**STOM protein (STOM) in Bos taurus**

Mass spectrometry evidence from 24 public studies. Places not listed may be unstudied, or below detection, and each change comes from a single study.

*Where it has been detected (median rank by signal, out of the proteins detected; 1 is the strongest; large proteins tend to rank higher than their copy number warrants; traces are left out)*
milk somatic cells: #15 of 1500 (1 study)
peripheral blood lymphocytes: #190 of 1900 (1 study)
milk (Bos mutus with Bos taurus): #130 of 410 (1 study)
myoblasts: #490 of 4800 (1 study)
granulosa cells: #550 of 4100 (1 study)
sour cream (microbial community with Bos taurus): #180 of 400 (1 study)
milk: #200 of 410 (2 studies, 120 to 280)
kidney: #1100 of 5200 (1 study)
endometrial epithelial cells: #840 of 1700 (1 study)
MDBK cells: #1200 of 3100 (1 study)
MDBK cells (Bos taurus with Caprine alphaherpesvirus 1): #1300 of 3100 (1 study)
testis: #1500 of 4400 (1 study)
corpus luteum: #960 of 1700 (1 study)
blastocyst: #1100 of 2200 (2 studies, 940 to 1300)
anterior pituitary: #1600 of 3800 (1 study)
rumen epithelium: #1400 of 3000 (1 study)
sperm: #1500 of 2500 (1 study)
arcuate nucleus: #3000 of 4300 (1 study)

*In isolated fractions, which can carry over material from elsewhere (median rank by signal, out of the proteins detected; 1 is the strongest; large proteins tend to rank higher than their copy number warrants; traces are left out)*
blood serum, filter-retained particles: #81 of 1100 (1 study)
milk, extracellular vesicles: #120 of 490 (1 study)
seminal plasma, extracellular vesicles: #260 of 1800 (1 study)
heart, mitochondria: #360 of 3500 (1 study)
uterine fluid, extracellular vesicles: #260 of 1600 (2 studies, 150 to 380)
oviduct, decellularized extracellular matrix: #440 of 2500 (1 study)
endometrium, decellularized extracellular matrix: #400 of 1900 (1 study)
ovarian cortex, decellularized extracellular matrix: #480 of 1900 (1 study)

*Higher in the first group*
corpus luteum of German Fleckvieh dairy cows | estrous cycle day >18 vs day 13-17 (regression) | 4.2× (n=8)
primary bovine myoblast lines derived from skeletal muscle and expanded in culture | conventional differentiation medium vs undifferentiated myoblasts in myoblast medium | 3× (n=2)

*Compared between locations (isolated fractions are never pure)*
Bos taurus decellularized extracellular matrix | ovarian cortex vs ovarian medulla | 1.7× higher (n=10)